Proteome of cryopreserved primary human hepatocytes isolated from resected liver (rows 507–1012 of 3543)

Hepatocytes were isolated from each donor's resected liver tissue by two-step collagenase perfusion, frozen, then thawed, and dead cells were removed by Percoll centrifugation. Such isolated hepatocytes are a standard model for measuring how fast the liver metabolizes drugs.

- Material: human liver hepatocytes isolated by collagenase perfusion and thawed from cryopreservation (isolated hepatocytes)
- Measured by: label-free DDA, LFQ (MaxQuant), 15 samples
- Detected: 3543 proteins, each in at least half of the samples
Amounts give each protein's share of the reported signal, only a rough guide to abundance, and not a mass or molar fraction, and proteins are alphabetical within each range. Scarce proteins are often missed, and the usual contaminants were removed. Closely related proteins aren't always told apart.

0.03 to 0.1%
- AGXT2
- AKR7A2
- ANPEP
- APOA1
- ARF1/ARF3
- BCAP31
- C11orf54
- CCT4
- COPB1
- COX5B
- CTNND1
- ECHDC3
- EEF1B2
- EPRS1
- ERLIN2
- HDGF
- HNRNPU
- MLEC
- MPC2
- MYH10
- OCIAD2
- PGLS
- PSMA2
- RPL10A
- RPL11
- RPL23A
- RPL24
- RPL26
- RPL35A
- RPS20
- SYNCRIP
- TMT1B
- UGT1A1
- UQCRFS1/UQCRFS1P1
- USO1
- VDAC2
- XRCC6

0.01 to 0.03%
- A1CF
- A2M
- AADAT
- ABCA6
- ABCB11
- ABCC6
- ABHD10
- ACAD9
- ACLY
- ACSF2
- ACSM3
- ACSM5
- ACSS2
- ACSS3
- ACTR2
- ACTR3
- ADAR
- ADHFE1
- ADI1
- ADK
- AFG3L2
- AK1
- AKR1C2
- AKR1C3
- ALDOA
- ALDOC
- AMACR
- AMDHD1
- AMT
- ANO10
- ANP32A
- ANXA2/ANXA2P2
- ANXA7
- AP1B1
- AP1G1
- AP2A2
- AP2B1
- AP2M1
- APEX1
- APOB
- APOC3
- APOL2
- ARCN1
- ARF6
- ARPC2
- ARPC4
- ARSL
- ASGR1
- ASPH
- ATAD3A/ATAD3B
- ATIC
- ATL3
- ATP1B1
- ATP5F1E/ATP5F1EP2
- ATP5IF1
- ATP5ME
- ATP5MF
- ATP5PF
- ATP6V1A
- B4DLN1 (Mitochondrial dicarboxylate carrier)
- BBOX1
- BCKDHA
- BDH2
- BPHL
- C1QBP
- C8orf82
- CALD1
- CAP1
- CAPN1
- CAPNS1
- CARHSP1
- CBR4
- CCDC47
- CCT7
- CERS2
- CFL1
- CHDH
- CKAP4
- CLYBL
- COASY
- COPB2
- COPE
- COQ9
- COX6B1
- COX6C
- COX7A2
- CPNE3
- CPPED1
- CS
- CSE1L
- CSTB
- CTNNB1
- CTSB
- CTSZ
- CTTN
- CYB5B
- CYB5R1
- CYC1
- CYP2B6
- CYP4F11
- CYP4F3
- CYP51A1
- DAD1
- DAO
- DARS1
- DBNL
- DDRGK1
- DDX1
- DDX17
- DDX39B
- DECR2
- DHCR24
- DHCR7
- DHRS1
- DHRS7
- DHX9
- DIAPH1
- DLAT
- DNPEP
- DNPH1
- DPP3
- DPYD
- EBP
- ECHDC1
- EEA1
- EEF1D
- EIF2S1
- EIF2S3/EIF2S3B
- EIF3C/EIF3CL
- EIF3E
- EIF4G1
- EML4
- EPS8L2
- ERAP1
- ERGIC1
- ERLIN1
- ERO1A
- ERP44
- ESYT1
- EZR
- FAHD1
- FAHD2A/FAHD2B
- FAM120A
- FAM162A
- FDXR
- FECH
- FERMT2
- FGB
- FGG
- FGGY
- FIS1
- FKBP2
- FKBP3
- FKBP4
- FN1
- GAA
- GALM
- GALT
- GAMT
- GC
- GCLC
- GCN1
- GFPT1
- GGCX
- GGH
- GLOD4
- GLRX
- GLS2
- GLUL
- GLYATL1
- GLYCTK
- GMPPA
- GNAI2
- GNB2
- GOLIM4
- GSK3B
- GSR
- GSS
- GSTT1
- H3BN98 (40S ribosomal protein S15a)
- HACD3
- HAL
- HAO2
- HBA1
- HBB
- HDAC6
- HEBP1
- HEBP2
- HINT2
- HMGB1/HMGB1P1
- HMGCS1
- HNMT
- HNRNPA0
- HNRNPA1/HNRNPA1L2
- HNRNPC
- HNRNPD
- HNRNPF
- HNRNPH1
- HNRNPL
- HOGA1
- HP1BP3
- HPGD
- HSD17B2
- HSPA4
- IARS1
- IARS2
- IDI1
- ILF2
- ILF3
- ILVBL
- ISOC1
- ISOC2
- ITGA1
- ITPR2
- JUP
- KARS1
- KHSRP
- KMO
- KNG1
- KPNB1
- KTN1
- KYNU
- LACTB
- LACTB2
- LAMP1
- LASP1
- LGALS1
- LGALS4
- LHPP
- LMAN2
- LMNB1
- LMO7
- LPCAT3
- LRRC47
- LRRC59
- LTA4H
- MAP4
- MAT2B
- MATR3
- MBL2
- MCCC1
- MCFD2
- MGST2
- MIA3
- MIF
- MLYCD
- MMAB
- MPC1
- MTDH
- MTHFS
- MVD
- MYDGF
- MYH14
- MYL12A
- MYL6
- MYO18A
- NANS
- NAPA
- NDUFA10
- NDUFA13
- NDUFS2
- NDUFS3
- NDUFV1
- NHERF1
- NIPSNAP3A
- NIT1
- NOMO2/NOMO3
- NONO
- NQO2
- NSDHL
- NSFL1C
- NUCB1
- NUCKS1
- NUDT5
- OCIAD1
- ODR4
- OGDH
- OLA1
- ORM1
- PA2G4
- PAICS
- PALM3
- PAPSS2
- PCBP1
- PCK1
- PCYT2
- PDCD6IP
- PDHA1
- PDLIM1
- PDLIM5
- PDXK
- PDZK1/PDZK1P1
- PEPD
- PGM2
- PGM3
- PGRMC2
- PHKA2
- PHKB
- PHYH
- PKP2
- PMPCA
- PNP
- PON3
- PPA1
- PPA2
- PPIF
- PPL
- PPP2R1A
- PRKAA1
- PRKACA
- PRKAG1
- PRKAR2A
- PRODH2
- PRPS1
- PRXL2A
- PSAP
- PSMA4
- PSMA5
- PSMA6
- PSMB1
- PSMB2
- PSMB3
- PSMB4
- PSMB5
- PSMB6
- PSMB7
- PSMC2
- PSMC3
- PSMC4
- PSMC5
- PSMC6
- PSMD1
- PSMD11
- PSMD12
- PSMD13
- PSMD2
- PSMD3
- PSMD5
- PSMD6
- PTBP1
- PTGR2
- PTMS
- PXMP2
- PYGB
- QARS1
- RAB11B
- RAB14
- RAB2A
- RAB5C
- RAB6A
- RAB7A
- RAN
- RAP1B/RAP1BL
- RBMX
- RCN1
- RDH11
- RDX
- REEP5
- RER1
- RETSAT
- RNH1
- RNPEP
- RPL10/RPL10L
- RPL12
- RPL18A
- RPL21
- RPL22
- RPL23
- RPL27
- RPL27A
- RPL28
- RPL29
- RPL31
- RPL32
- RPL34
- RPL35
- RPL36
- RPL37A
- RPL9
- RPS10-NUDT3
- RPS12
- RPS15
- RPS19
- RPS23
- RPS24
- RPS25
- RPS26/RPS26P11
- RPS28
- SACM1L
- SAR1A
- SAR1B
- SARS1
- SCARB1
- SCARB2
- SCLY
- SCRN2
- SEC11A
- SEC22B
- SEC61B
- SEC63
- SERBP1
- SERPINB1
- SERPINC1
- SET/SETSIP
- SFPQ
- SHPK
- SIGMAR1
- SLC25A15
- SLC25A18
- SLC25A5
- SLC37A4
- SLCO1B1
- SORBS2
- SQOR
- SRPRA
- SRPRB
- SSR1
- STARD10
- STAT3
- STBD1
- STEAP3
- STIP1
- STOML2
- SUCLA2
- SURF4
- TAF15
- TARS1
- TBCA
- TECR
- TFG
- TFR2
- THEM6
- THNSL1
- TIMM13
- TJP2
- TMED10
- TMED2
- TMEM205
- TMEM97
- TMPRSS6
- TOMM70
- TPM1
- TPMT
- TPP2
- TTC36
- TTC38
- TTLL12
- TTPA
- TXNRD2
- UBE2N
- UFL1
- UGT1A9/UGT1A8/UGT1A10
- UQCRB
- USP5
- USP9X
- VAPA
- VAPB
- VARS1
- VCL
- VDAC3
- VPS35
- VTN
- VWA8
- WDR11
- XRCC5
- XYLB
- YBX1
- YWHAB
- YWHAQ